Homo sapiens ANKHD1-EIF4EBP3 (ANKHD1-EIF4EBP3 readthrough)

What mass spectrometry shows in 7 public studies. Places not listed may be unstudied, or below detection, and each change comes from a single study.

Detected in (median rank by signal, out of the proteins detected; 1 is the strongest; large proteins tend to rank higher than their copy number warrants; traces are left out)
* NALM-6 cells — no. 830 of 8100 (1 study)
* cervical squamous cell carcinoma cells — no. 2600 of 6300 (1 study)

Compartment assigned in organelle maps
* nucleus — NCI-H727 cells

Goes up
* auxin-induced UPF1 depletion (24 h) vs DMSO — human HCT116 cells with auxin-inducible degron-tagged UPF1 — 1.9x (n=4)

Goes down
* day 7 of neuronal differentiation vs undifferentiated iPSCs — human KOLF2.1J iPSCs differentiated into neurons in culture — 1.8x (n=5)
* day 10 of neuronal differentiation vs undifferentiated iPSCs — human KOLF2.1J iPSCs differentiated into neurons in culture — 3.1x (n=5)
* day 14 of neuronal differentiation vs undifferentiated iPSCs — human KOLF2.1J iPSCs differentiated into neurons in culture — 3.3x (n=5)
* day 21 of neuronal differentiation vs undifferentiated iPSCs — human KOLF2.1J iPSCs differentiated into neurons in culture — 5.2x (n=5)

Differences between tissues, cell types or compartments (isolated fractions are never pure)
* nucleus vs cytosol, resting cells — Homo sapiens CD4+ T cells — 1.9x lower (n=3)
* membrane/organelle fraction vs cytosol, resting cells — Homo sapiens CD4+ T cells — 1.4x lower (n=3)

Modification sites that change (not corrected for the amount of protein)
* S617 phosphorylation (H7C0V5): kinase-dead DYRK1A(K188R)-SFB vs wild-type DYRK1A-SFB overexpression — human RPE-1 retinal pigment epithelial cells — 1.5x lower (n=4)